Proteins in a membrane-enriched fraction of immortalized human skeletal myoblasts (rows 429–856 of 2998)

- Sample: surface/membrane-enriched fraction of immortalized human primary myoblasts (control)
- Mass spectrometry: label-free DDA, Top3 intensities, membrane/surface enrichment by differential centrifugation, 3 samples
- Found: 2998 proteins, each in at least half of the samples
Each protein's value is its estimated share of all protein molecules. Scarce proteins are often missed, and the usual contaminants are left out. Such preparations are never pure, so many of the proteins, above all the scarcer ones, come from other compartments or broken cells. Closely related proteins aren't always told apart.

| gene name | amount (%) | detected in | annotated in |
| --- | --- | --- | --- |
| NUCB1 | 0.034 | 3/3 | Golgi and cytoplasm |
| XPR1 | 0.034 | 3/3 | cell membrane |
| ELOVL1 | 0.033 | 3/3 | endoplasmic reticulum |
| DDX3X | 0.033 | 3/3 | cell membrane and nucleus |
| RPL15 | 0.033 | 3/3 | cytoplasm |
| RPS23 | 0.033 | 3/3 | cytoplasm and cytosol |
| FAT1 | 0.033 | 3/3 | cell membrane and nucleus |
| RDH11 | 0.033 | 3/3 | endoplasmic reticulum |
| PCBP2 | 0.033 | 3/3 | nucleus and cytoplasm |
| THY1 | 0.033 | 3/3 | cell membrane |
| SACM1L | 0.033 | 3/3 | endoplasmic reticulum and Golgi |
| VARS1 | 0.032 | 3/3 |  |
| EIF3E | 0.032 | 3/3 | cytoplasm and nucleus |
| HLA-B | 0.032 | 3/3 | cell membrane and endoplasmic reticulum |
| ESYT2 | 0.032 | 3/3 | cell membrane and endoplasmic reticulum |
| POR | 0.032 | 3/3 | endoplasmic reticulum |
| ATP6V1C1 | 0.032 | 3/3 | cytoplasmic vesicle and secretory vesicle |
| GNA11 | 0.031 | 3/3 | cell membrane and cytoplasm |
| ABCF2 | 0.031 | 3/3 |  |
| SCAMP4 | 0.031 | 3/3 | membrane |
| PIGS | 0.031 | 3/3 | endoplasmic reticulum |
| AGPS | 0.031 | 3/3 | peroxisome |
| PON2 | 0.031 | 3/3 | membrane |
| RTCB | 0.031 | 3/3 | nucleus and cytoplasm |
| SLC16A1 | 0.031 | 3/3 | cell membrane and basolateral cell membrane |
| TBL2 | 0.031 | 3/3 |  |
| DNAJA1 | 0.031 | 3/3 | membrane and cytoplasm |
| RPL35 | 0.031 | 3/3 | cytoplasm |
| ATP5F1B | 0.031 | 3/3 | mitochondrion |
| TMED4 | 0.031 | 3/3 | endoplasmic reticulum |
| PCBP1 | 0.031 | 3/3 | nucleus and cytoplasm |
| SLC16A3 | 0.03 | 3/3 | cell membrane and basolateral cell membrane |
| KIRREL1 | 0.03 | 3/3 | cell membrane |
| PIP4P2 | 0.03 | 3/3 | late endosome membrane and lysosome |
| TMEM106B | 0.03 | 3/3 | late endosome membrane and lysosome |
| MAP9 | 0.03 | 3/3 | cytoplasm and cytoskeleton |
| DAG1 | 0.03 | 3/3 | secreted and extracellular space |
| IER3IP1 | 0.03 | 3/3 | endoplasmic reticulum |
| LDLR | 0.03 | 3/3 | cell membrane and membrane |
| MICAL1 | 0.03 | 3/3 | cytoplasm and cytoskeleton |
| RHOG | 0.029 | 3/3 | cell membrane |
| SLC44A2 | 0.029 | 3/3 | cell membrane and mitochondrion |
| FAF2 | 0.029 | 3/3 | cytoplasm and lipid droplet |
| SEC23A | 0.029 | 3/3 | cytoplasmic vesicle and copii-coated vesicle membrane |
| FN1 | 0.029 | 3/3 | secreted and extracellular space |
| SCCPDH | 0.029 | 3/3 |  |
| RALY | 0.029 | 3/3 | nucleus |
| GALNT5 | 0.029 | 3/3 | Golgi |
| RPS26 | 0.029 | 3/3 | cytoplasm and cytosol |
| CAPN2 | 0.029 | 3/3 | cytoplasm and cell membrane |
| MCAM | 0.029 | 3/3 | membrane |
| RPS4Y1 | 0.028 | 3/3 |  |
| SNX17 | 0.028 | 3/3 | cytoplasm and early endosome |
| WDR11 | 0.028 | 2/3 | cytoplasm and cytoskeleton |
| PTK7 | 0.028 | 3/3 | membrane and cell junction |
| CERS2 | 0.028 | 3/3 | endoplasmic reticulum |
| RAB34 | 0.028 | 3/3 | cytoplasm and Golgi |
| RAB32 | 0.028 | 3/3 | mitochondrion and cytoplasmic vesicle |
| TUBA4A | 0.028 | 3/3 | cytoplasm and cytoskeleton |
| RPS27 | 0.028 | 3/3 | cytoplasm and nucleus |
| CTSD | 0.028 | 3/3 | lysosome and melanosome |
| EIF3D | 0.028 | 3/3 | cytoplasm |
| ILK | 0.028 | 3/3 | cell junction and focal adhesion |
| AP2A1 | 0.028 | 3/3 | cell membrane and membrane |
| KTN1 | 0.028 | 3/3 | endoplasmic reticulum |
| CDH15 | 0.027 | 3/3 | cell membrane |
| ATP6V0A1 | 0.027 | 3/3 | cytoplasmic vesicle and clathrin-coated vesicle membrane |
| GNAI3 | 0.027 | 3/3 | cytoplasm and cell membrane |
| LZTS1 | 0.027 | 3/3 | cytoplasm and cell membrane |
| PGK1 | 0.027 | 3/3 | cytoplasm and cytosol |
| SNAP23 | 0.027 | 3/3 | cell membrane and synapse |
| SPTBN1 | 0.027 | 3/3 | cytoplasm and cytoskeleton |
| TMX1 | 0.027 | 3/3 | endoplasmic reticulum and mitochondrion |
| CD151 | 0.027 | 3/3 | cell membrane |
| MT-CO2 | 0.027 | 3/3 | mitochondrion |
| JAK1 | 0.027 | 3/3 | endomembrane system |
| YBX1 | 0.027 | 3/3 | cytoplasm and nucleus |
| CD82 | 0.027 | 3/3 | cell membrane and cytoplasmic vesicle |
| SPPL2A | 0.027 | 3/3 | late endosome membrane and lysosome |
| AP3M1 | 0.026 | 3/3 | Golgi and cytoplasmic vesicle membrane |
| CYB5A | 0.026 | 3/3 | endoplasmic reticulum and microsome membrane |
| ATAD3A | 0.026 | 3/3 | mitochondrion |
| DDRGK1 | 0.026 | 3/3 | endoplasmic reticulum |
| PTPRD | 0.026 | 3/3 | membrane |
| EPB41L2 | 0.026 | 3/3 | cytoplasm and cytoskeleton |
| EIF2S3/EIF2S3B | 0.026 | 3/3 | cytoplasm and cytosol |
| ACTN4 | 0.026 | 3/3 | nucleus and cytoplasm |
| TSPAN3 | 0.026 | 3/3 | membrane |
| SEPTIN7 | 0.025 | 3/3 | cytoplasm and chromosome |
| VMP1 | 0.025 | 3/3 | endoplasmic reticulum and cell membrane |
| EDIL3 | 0.025 | 3/3 | secreted |
| ACSL4 | 0.025 | 3/3 | mitochondrion and peroxisome |
| TECR | 0.025 | 3/3 | endoplasmic reticulum |
| EIF3F | 0.025 | 3/3 | cytoplasm |
| SFPQ | 0.025 | 3/3 | nucleus and cytoplasm |
| XRCC6 | 0.025 | 3/3 | nucleus and chromosome |
| H2AC6/H2AC25/H2AC4 | 0.025 | 3/3 | nucleus and chromosome |
| ATP6V0D1 | 0.025 | 3/3 | membrane and lysosome |
| TMX2 | 0.025 | 3/3 | endoplasmic reticulum and mitochondrion |
| TRPA1 | 0.025 | 3/3 | cell membrane |
| MXRA7 | 0.025 | 3/3 | membrane |
| HNRNPA2B1 | 0.025 | 3/3 | nucleus and nucleoplasm |
| SEC63 | 0.025 | 3/3 | endoplasmic reticulum |
| SAR1A | 0.025 | 3/3 | endoplasmic reticulum and Golgi |
| AP3D1 | 0.025 | 3/3 | cytoplasm and Golgi |
| HSPA1A/HSPA1B | 0.024 | 3/3 | cytoplasm and nucleus |
| NEGR1 | 0.024 | 3/3 | cell membrane |
| RHOC | 0.024 | 3/3 | cell membrane and cleavage furrow |
| EMD | 0.024 | 3/3 | nucleus |
| TOM1L2 | 0.024 | 3/3 |  |
| ILF3 | 0.024 | 3/3 | nucleus and nucleolus |
| GNA13 | 0.024 | 3/3 | cell membrane and melanosome |
| PTPRF | 0.024 | 3/3 | membrane |
| VTI1B | 0.024 | 3/3 | early endosome membrane and late endosome membrane |
| PTPRK | 0.024 | 3/3 | cell junction and adherens junction |
| DAAM2 | 0.023 | 3/3 |  |
| NRP1 | 0.023 | 3/3 | secreted and mitochondrion |
| AP2M1 | 0.023 | 3/3 | cell membrane and membrane |
| MCM3 | 0.023 | 3/3 | nucleus and chromosome |
| VCP | 0.023 | 3/3 | cytoplasm and cytosol |
| UGGT1 | 0.023 | 3/3 | endoplasmic reticulum |
| RPL32 | 0.023 | 3/3 | cytoplasm |
| TAP1 | 0.023 | 3/3 | endoplasmic reticulum |
| VDAC3 | 0.023 | 3/3 | mitochondrion and membrane |
| VAMP7 | 0.023 | 3/3 | cytoplasmic vesicle and secretory vesicle membrane |
| SYNCRIP | 0.023 | 3/3 | cytoplasm and microsome |
| CYFIP1 | 0.023 | 3/3 | cytoplasm and perinuclear region |
| LRRC8A | 0.023 | 3/3 | cell membrane and lysosome |
| CLIC1 | 0.023 | 3/3 | nucleus and cytoplasm |
| VAPB | 0.023 | 3/3 | endoplasmic reticulum |
| B3GAT3 | 0.023 | 3/3 | Golgi |
| HP1BP3 | 0.023 | 3/3 | nucleus and chromosome |
| STX4 | 0.022 | 3/3 | cell membrane and cell projection |
| EZR | 0.022 | 3/3 | apical cell membrane and cell projection |
| EHD1 | 0.022 | 3/3 | recycling endosome membrane and early endosome membrane |
| NPC1 | 0.022 | 3/3 | late endosome membrane and lysosome |
| ATP2C1 | 0.022 | 3/3 | Golgi |
| SND1 | 0.022 | 3/3 | cytoplasm and nucleus |
| HACD3 | 0.022 | 3/3 | endoplasmic reticulum |
| STT3B | 0.022 | 3/3 | endoplasmic reticulum |
| SIRPA | 0.022 | 3/3 | membrane |
| C1GALT1 | 0.022 | 3/3 | membrane |
| IGF2BP3 | 0.022 | 3/3 | nucleus and cytoplasm |
| RTN3 | 0.022 | 3/3 | endoplasmic reticulum and Golgi |
| LNPK | 0.022 | 3/3 | endoplasmic reticulum |
| DUSP11 | 0.022 | 2/3 | nucleus |
| RAB13 | 0.022 | 3/3 | cell membrane and cytoplasmic vesicle membrane |
| TOMM22 | 0.021 | 3/3 | mitochondrion |
| SFXN1 | 0.021 | 3/3 | mitochondrion |
| H2BC21/H2BC3/H2BC17 | 0.021 | 3/3 | nucleus and chromosome |
| KPNB1 | 0.021 | 3/3 | cytoplasm and nucleus |
| VPS4A | 0.021 | 3/3 | late endosome membrane and midbody |
| CAPZA1 | 0.021 | 3/3 | cytoplasm and cytoskeleton |
| ATP6V1E1 | 0.021 | 3/3 | apical cell membrane and cytoplasmic vesicle |
| CNTNAP1 | 0.021 | 3/3 | membrane and cell junction |
| RPL31 | 0.021 | 3/3 | cytoplasm |
| CCAR2 | 0.021 | 3/3 | nucleus and cytoplasm |
| NCOA4 | 0.021 | 3/3 | cytoplasmic vesicle and autophagosome |
| SLC35B2 | 0.021 | 3/3 | Golgi |
| DDR2 | 0.021 | 3/3 | cell membrane |
| DYNC1H1 | 0.021 | 3/3 | cytoplasm and cytoskeleton |
| LMBRD1 | 0.021 | 3/3 | endoplasmic reticulum and lysosome |
| TNIP1 | 0.021 | 3/3 | cytoplasm and nucleus |
| SPTLC2 | 0.021 | 3/3 | endoplasmic reticulum |
| COPG1 | 0.021 | 3/3 | cytoplasm and Golgi |
| CMTM6 | 0.021 | 3/3 | cell membrane and early endosome membrane |
| ATP13A1 | 0.021 | 3/3 | endoplasmic reticulum |
| RALB | 0.021 | 3/3 | cell membrane and midbody |
| RAB35 | 0.021 | 3/3 | cell membrane and membrane |
| PDCD6 | 0.021 | 3/3 | endoplasmic reticulum and cytoplasmic vesicle |
| LPAR1 | 0.02 | 2/3 | cell surface and cell membrane |
| IMMT | 0.02 | 3/3 | mitochondrion |
| DCAF5 | 0.02 | 2/3 |  |
| HNRNPL | 0.02 | 3/3 | nucleus and nucleoplasm |
| DERL2 | 0.02 | 3/3 | endoplasmic reticulum |
| MGAT2 | 0.02 | 3/3 | Golgi |
| CLPTM1 | 0.02 | 3/3 | membrane |
| DNAJB4 | 0.02 | 3/3 | cytoplasm and cell membrane |
| EMC1 | 0.02 | 3/3 | endoplasmic reticulum |
| CALU | 0.02 | 3/3 | endoplasmic reticulum and Golgi |
| TOLLIP | 0.02 | 3/3 | cytoplasm and endosome |
| CCT2 | 0.02 | 3/3 | cytoplasm |
| ADAM19 | 0.02 | 3/3 | membrane |
| ZMPSTE24 | 0.02 | 3/3 | endoplasmic reticulum and nucleus |
| YWHAG | 0.019 | 3/3 | cytoplasm and cytosol |
| ENG | 0.019 | 3/3 | cell membrane |
| PVR | 0.019 | 3/3 | cell membrane and secreted |
| EEF1D | 0.019 | 3/3 | nucleus |
| PRDX1 | 0.019 | 3/3 | cytoplasm and melanosome |
| IGF2R | 0.019 | 3/3 | Golgi and endosome membrane |
| CYBRD1 | 0.019 | 3/3 | cell membrane and apical cell membrane |
| RAB22A | 0.019 | 3/3 | endosome membrane and cell membrane |
| SEC11A | 0.019 | 3/3 | endoplasmic reticulum |
| YIPF3 | 0.019 | 3/3 | cell membrane and cytoplasm |
| TNNI1 | 0.019 | 3/3 |  |
| QARS1 | 0.019 | 3/3 | cytoplasm and cytosol |
| RPS10 | 0.019 | 3/3 | cytoplasm and nucleus |
| DDX5 | 0.019 | 3/3 | nucleus and nucleolus |
| GCN1 | 0.019 | 3/3 | cytoplasm |
| EEF2 | 0.019 | 3/3 | cytoplasm and nucleus |
| PTBP1 | 0.019 | 3/3 | nucleus |
| YIPF2 | 0.019 | 3/3 | Golgi and late endosome membrane |
| ABCC1 | 0.019 | 3/3 | cell membrane and basolateral cell membrane |
| CLIC4 | 0.019 | 3/3 | cytoplasm and cytoskeleton |
| TMEM87A | 0.019 | 3/3 | cell membrane and Golgi |
| RAN | 0.019 | 3/3 | nucleus and cytoplasm |
| CTPS1 | 0.019 | 3/3 | cytoplasm and cytosol |
| MTCH2 | 0.019 | 3/3 | mitochondrion |
| CYP51A1 | 0.019 | 3/3 | endoplasmic reticulum and microsome membrane |
| EVA1B | 0.019 | 3/3 | membrane |
| GNAQ | 0.019 | 3/3 | cell membrane and Golgi |
| HK1 | 0.018 | 3/3 | mitochondrion and cytoplasm |
| PRKAR1A | 0.018 | 3/3 | cell membrane |
| MOGS | 0.018 | 3/3 | endoplasmic reticulum |
| YWHAB | 0.018 | 3/3 | cytoplasm and melanosome |
| ATP6V1G1 | 0.018 | 3/3 | apical cell membrane |
| ABHD12 | 0.018 | 3/3 | endoplasmic reticulum |
| DHRS7 | 0.018 | 3/3 | endoplasmic reticulum |
| EMC7 | 0.018 | 3/3 | endoplasmic reticulum |
| SBDS | 0.018 | 3/3 | cytoplasm and nucleus |
| EIF3C/EIF3CL | 0.018 | 3/3 | cytoplasm |
| UBXN4 | 0.018 | 3/3 | endoplasmic reticulum and nucleus |
| RAB39A | 0.018 | 3/3 | cell membrane and cytoplasmic vesicle |
| EPHX1 | 0.018 | 3/3 | microsome membrane and endoplasmic reticulum |
| SGPL1 | 0.018 | 3/3 | endoplasmic reticulum |
| RAB3D | 0.018 | 3/3 | cell membrane |
| RNF24 | 0.018 | 3/3 | Golgi |
| ACTR3 | 0.018 | 3/3 | cytoplasm and cytoskeleton |
| SLC39A14 | 0.018 | 3/3 | cell membrane and apical cell membrane |
| MGST1 | 0.018 | 3/3 | endoplasmic reticulum and mitochondrion |
| ATP5PD | 0.018 | 3/3 | mitochondrion |
| VTA1 | 0.018 | 3/3 | cytoplasm and endosome membrane |
| VKORC1 | 0.018 | 3/3 | endoplasmic reticulum |
| WFS1 | 0.017 | 3/3 | endoplasmic reticulum and cytoplasmic vesicle |
| GOSR2 | 0.017 | 3/3 | Golgi and endoplasmic reticulum |
| SLC31A1 | 0.017 | 3/3 | cell membrane and early endosome membrane |
| TMEM205 | 0.017 | 3/3 | membrane |
| SEL1L | 0.017 | 3/3 | endoplasmic reticulum |
| TERT | 0.017 | 3/3 | nucleus and nucleolus |
| ITGB5 | 0.017 | 3/3 | cell membrane |
| ALDOA | 0.017 | 3/3 | cytoplasm and myofibril |
| DPP4 | 0.017 | 3/3 | secreted and cell membrane |
| RPL22 | 0.017 | 3/3 | cytoplasm |
| APLP2 | 0.017 | 3/3 | cell membrane and nucleus |
| SYPL1 | 0.017 | 3/3 | cytoplasmic vesicle membrane and melanosome |
| TCIRG1 | 0.017 | 3/3 | membrane |
| SLC35F6 | 0.017 | 3/3 | mitochondrion and lysosome |
| YIF1B | 0.017 | 3/3 | endoplasmic reticulum and Golgi |
| PARP1 | 0.017 | 3/3 | chromosome and nucleus |
| SLC7A5 | 0.017 | 3/3 | apical cell membrane and cell membrane |
| BZW1 | 0.017 | 3/3 |  |
| MCM5 | 0.017 | 3/3 | nucleus and chromosome |
| HMGB1 | 0.017 | 3/3 | nucleus and chromosome |
| SLC35E1 | 0.017 | 3/3 | membrane |
| DHX9 | 0.017 | 3/3 | nucleus and nucleoplasm |
| RPLP1 | 0.017 | 3/3 |  |
| CTSB | 0.017 | 3/3 | lysosome and melanosome |
| DNAJC10 | 0.017 | 3/3 | endoplasmic reticulum |
| CAPN1 | 0.017 | 3/3 | cytoplasm and cell membrane |
| FXR1 | 0.017 | 3/3 | cytoplasm and cytoplasmic ribonucleoprotein granule |
| RNF11 | 0.017 | 3/3 | early endosome and recycling endosome |
| NSF | 0.017 | 3/3 | cytoplasm |
| DDX1 | 0.016 | 3/3 | nucleus and cytoplasm |
| ENPP1 | 0.016 | 3/3 | cell membrane and basolateral cell membrane |
| HADHB | 0.016 | 3/3 | mitochondrion and endoplasmic reticulum |
| SLC4A7 | 0.016 | 3/3 | basolateral cell membrane and apical cell membrane |
| TNFRSF1A | 0.016 | 3/3 | cell membrane and Golgi |
| CHP1 | 0.016 | 3/3 | nucleus and cytoplasm |
| TOMM70 | 0.016 | 3/3 | mitochondrion |
| ACP2 | 0.016 | 3/3 | lysosome |
| FCGRT | 0.016 | 3/3 | cell membrane and endosome membrane |
| DNAJB6 | 0.016 | 3/3 | cytoplasm and perinuclear region |
| HNRNPH3 | 0.016 | 3/3 | nucleus |
| MYL6 | 0.016 | 3/3 |  |
| YWHAQ | 0.016 | 3/3 | cytoplasm |
| HSP90AB2P | 0.016 | 2/3 | cytoplasm |
| KIDINS220 | 0.016 | 3/3 | membrane and late endosome |
| ITGA1 | 0.016 | 3/3 | membrane |
| PPP2R1A | 0.016 | 3/3 | cytoplasm and nucleus |
| KCNJ6 | 0.016 | 3/3 | membrane |
| FKBP11 | 0.016 | 3/3 | membrane |
| RPS15 | 0.016 | 3/3 | cytoplasm |
| CDC37 | 0.016 | 3/3 | cytoplasm |
| HRAS | 0.016 | 3/3 | cell membrane and Golgi |
| RAB9A | 0.016 | 3/3 | cell membrane and endoplasmic reticulum |
| HDLBP | 0.016 | 3/3 | cytoplasm and nucleus |
| CYB5R1 | 0.016 | 3/3 | membrane |
| ARHGDIA | 0.016 | 3/3 | cytoplasm |
| MUSK | 0.016 | 3/3 | postsynaptic cell membrane |
| OCC1 | 0.016 | 3/3 |  |
| NAPA | 0.016 | 3/3 | cell membrane |
| MEST | 0.016 | 3/3 | endoplasmic reticulum |
| TRPV2 | 0.015 | 3/3 | cell membrane and cytoplasm |
| VANGL1 | 0.015 | 3/3 | cell membrane |
| SEPTIN11 | 0.015 | 3/3 | cytoplasm and cytoskeleton |
| TMEM30A | 0.015 | 3/3 | membrane and cell membrane |
| ARF1/ARF3 | 0.015 | 3/3 | Golgi and synapse |
| PLPP3 | 0.015 | 3/3 | cell membrane and basolateral cell membrane |
| ABCD3 | 0.015 | 3/3 | peroxisome |
| CISD2 | 0.015 | 3/3 | endoplasmic reticulum and mitochondrion |
| PDGFRA | 0.015 | 2/3 | cell membrane and cell projection |
| RIC8A | 0.015 | 2/3 | cytoplasm and cell cortex |
| UFL1 | 0.015 | 3/3 | endoplasmic reticulum and cytoplasm |
| PRKAR2A | 0.015 | 3/3 | cytoplasm and cell membrane |
| PNPLA6 | 0.015 | 3/3 | endoplasmic reticulum |
| MAGED2 | 0.015 | 3/3 |  |
| FYCO1 | 0.015 | 3/3 | cytoplasmic vesicle and autophagosome |
| P4HA1 | 0.015 | 3/3 | endoplasmic reticulum |
| TNFRSF12A | 0.015 | 3/3 | membrane |
| CAPNS1 | 0.015 | 3/3 | cytoplasm and cell membrane |
| LNPEP | 0.015 | 3/3 | cell membrane and secreted |
| CD47 | 0.015 | 3/3 | cell membrane |
| OSMR | 0.015 | 3/3 | membrane |
| CALCOCO2 | 0.015 | 3/3 | cytoplasm and perinuclear region |
| REEP5 | 0.015 | 3/3 | endoplasmic reticulum and sarcoplasmic reticulum membrane |
| VTI1A | 0.015 | 3/3 | cytoplasmic vesicle and Golgi |
| ATP5F1C | 0.015 | 3/3 | mitochondrion |
| APP | 0.015 | 3/3 | cell membrane and membrane |
| NIBAN2 | 0.015 | 3/3 | cytoplasm and cytosol |
| DHCR7 | 0.015 | 3/3 | endoplasmic reticulum |
| GLT8D1 | 0.015 | 3/3 | membrane |
| LRP12 | 0.015 | 3/3 | membrane and coated pit |
| ATP5PO | 0.015 | 3/3 | mitochondrion |
| NTM | 0.015 | 3/3 | cell membrane |
| TMEM119 | 0.015 | 2/3 | cell membrane and cytoplasm |
| VCL | 0.015 | 3/3 | cell membrane and cell junction |
| NECTIN3 | 0.014 | 3/3 | cell membrane and postsynaptic cell membrane |
| CHMP6 | 0.014 | 3/3 | endomembrane system and endosome membrane |
| CACNA2D1 | 0.014 | 3/3 | membrane and cell membrane |
| DERL1 | 0.014 | 3/3 | endoplasmic reticulum |
| TOR1AIP2 | 0.014 | 3/3 | endoplasmic reticulum and nucleus |
| NONO | 0.014 | 3/3 | nucleus and nucleolus |
| TMEM214 | 0.014 | 3/3 | endoplasmic reticulum |
| TMEM258 | 0.014 | 3/3 | membrane and endoplasmic reticulum |
| LBR | 0.014 | 3/3 | nucleus and endoplasmic reticulum |
| GPRC5B | 0.014 | 3/3 | cell membrane and cytoplasmic vesicle membrane |
| AP3B1 | 0.014 | 3/3 | cytoplasmic vesicle and clathrin-coated vesicle membrane |
| RAP2B | 0.014 | 3/3 | recycling endosome membrane |
| DNAJC5 | 0.014 | 3/3 | cytoplasm and cytosol |
| CNIH4 | 0.014 | 3/3 | membrane and endoplasmic reticulum |
| MCM7 | 0.014 | 3/3 | nucleus and chromosome |
| TRIM28 | 0.014 | 3/3 | nucleus |
| RPL38 | 0.014 | 3/3 | cytoplasm |
| DYNLL1 | 0.014 | 3/3 | cytoplasm and cytoskeleton |
| MARCKS | 0.014 | 3/3 | cell membrane and cytoplasm |
| EIF3K | 0.014 | 3/3 | nucleus and cytoplasm |
| SF3B1 | 0.014 | 3/3 | nucleus |
| SPATS2L | 0.014 | 3/3 | cytoplasm and nucleus |
| ZDHHC20 | 0.014 | 3/3 | Golgi and cell membrane |
| PLOD2 | 0.014 | 3/3 | rough endoplasmic reticulum membrane |
| FAR1 | 0.014 | 3/3 | peroxisome |
| S100A6 | 0.014 | 3/3 | nucleus and cytoplasm |
| CSNK2A1/CSNK2A3 | 0.013 | 3/3 | nucleus |
| SLC30A7 | 0.013 | 3/3 | Golgi and cytoplasmic vesicle |
| DNAJC13 | 0.013 | 3/3 | early endosome and early endosome membrane |
| TOM1 | 0.013 | 3/3 | cytoplasm and endosome membrane |
| WDR1 | 0.013 | 3/3 | cytoplasm and cytoskeleton |
| HSD17B4 | 0.013 | 3/3 | peroxisome |
| EIF3B | 0.013 | 3/3 | cytoplasm and stress granule |
| TPM3 | 0.013 | 3/3 | cytoplasm and cytoskeleton |
| RPS28 | 0.013 | 3/3 | cytoplasm and cytosol |
| COPB1 | 0.013 | 3/3 | cytoplasm and Golgi |
| TPD52L2 | 0.013 | 3/3 |  |
| ACTN1 | 0.013 | 3/3 | cytoplasm and cytoskeleton |
| NAP1L4 | 0.013 | 3/3 | nucleus and cytoplasm |
| GALNT1 | 0.013 | 3/3 | Golgi and secreted |
| ACSL1 | 0.013 | 3/3 | mitochondrion and peroxisome |
| HSPD1 | 0.013 | 3/3 | mitochondrion |
| CD276 | 0.013 | 3/3 | membrane |
| SLC25A24 | 0.013 | 3/3 | mitochondrion |
| MYBPH | 0.013 | 2/3 |  |
| CCT4 | 0.013 | 3/3 | cytoplasm and melanosome |
| HS2ST1 | 0.013 | 3/3 | Golgi |
| TOMM6 | 0.013 | 3/3 | mitochondrion |
| BPNT2 | 0.013 | 3/3 | Golgi |
| AP2A2 | 0.013 | 3/3 | cell membrane and membrane |
| CDK1 | 0.013 | 3/3 | nucleus and cytoplasm |
| UXS1 | 0.013 | 3/3 | Golgi |
| PRKCA | 0.013 | 3/3 | cytoplasm and cell membrane |
| RTN2 | 0.013 | 3/3 | endoplasmic reticulum and sarcoplasmic reticulum membrane |
| CNN3 | 0.013 | 3/3 |  |
| PTPRS | 0.013 | 3/3 | cell membrane and cell projection |
| BCAM | 0.013 | 3/3 | cell membrane |
| PTRH2 | 0.013 | 3/3 | mitochondrion |
| SERPINE1 | 0.013 | 3/3 | secreted |
| NCKAP1 | 0.013 | 3/3 | cell membrane and cell projection |
| MMGT1 | 0.013 | 3/3 | endoplasmic reticulum and Golgi |
| IPO7 | 0.013 | 3/3 | cytoplasm and nucleus |
| DDX39B | 0.013 | 3/3 | nucleus and cytoplasm |
| STX10 | 0.012 | 3/3 | Golgi |
| SPART | 0.012 | 3/3 | cytoplasm and midbody |
| CCT6A | 0.012 | 3/3 | cytoplasm |
| TAPBP | 0.012 | 3/3 | endoplasmic reticulum |
| ATP5MF | 0.012 | 3/3 | mitochondrion |
| PTPN1 | 0.012 | 3/3 | endoplasmic reticulum |
| TOMM40 | 0.012 | 3/3 | mitochondrion |
| MYH10 | 0.012 | 3/3 | cell projection and lamellipodium |
| CAP1 | 0.012 | 3/3 | cell membrane |
| GPR89A/GPR89B | 0.012 | 3/3 | Golgi |
| TMEM123 | 0.012 | 3/3 | membrane |
| PGAM1 | 0.012 | 3/3 |  |
| P4HA2 | 0.012 | 3/3 | endoplasmic reticulum |
| SQOR | 0.012 | 2/3 | mitochondrion |
| GOLM2 | 0.012 | 3/3 | membrane |
| ACTBL2 | 0.012 | 2/3 | cytoplasm and cytoskeleton |
| CDK4 | 0.012 | 3/3 | cytoplasm and nucleus |
| DDX6 | 0.012 | 3/3 | cytoplasm and p-body |
| AGTRAP | 0.012 | 3/3 | endoplasmic reticulum and Golgi |
| GPR176 | 0.012 | 3/3 | cell membrane |
| FAP | 0.012 | 3/3 | cell surface and cell membrane |
| CRYAB | 0.012 | 3/3 | cytoplasm and nucleus |
| SNRPE | 0.012 | 3/3 | cytoplasm and cytosol |
| SEPTIN2 | 0.012 | 3/3 | cytoplasm and cytoskeleton |
| KPNA2 | 0.012 | 3/3 | cytoplasm and nucleus |
| KIAA2013 | 0.012 | 3/3 | membrane |
| TCP1 | 0.012 | 3/3 | cytoplasm and cytosol |
| DYNC1I2 | 0.012 | 3/3 | cytoplasm and cytoskeleton |
| FARSA | 0.012 | 3/3 | cytoplasm |
| CCT8 | 0.012 | 3/3 | cytoplasm and cytoskeleton |
| EFTUD2 | 0.012 | 3/3 | nucleus |
| FADS3 | 0.012 | 3/3 | endoplasmic reticulum |
| PCYOX1 | 0.012 | 3/3 | lysosome |
| BCAP29 | 0.011 | 3/3 | endoplasmic reticulum |
| RSL1D1 | 0.011 | 3/3 | nucleus and nucleolus |
| IFNGR1 | 0.011 | 3/3 | cell membrane |
| ERH | 0.011 | 3/3 | nucleus |
| SGCD | 0.011 | 3/3 | cell membrane and sarcolemma |
| PIGK | 0.011 | 3/3 | endoplasmic reticulum |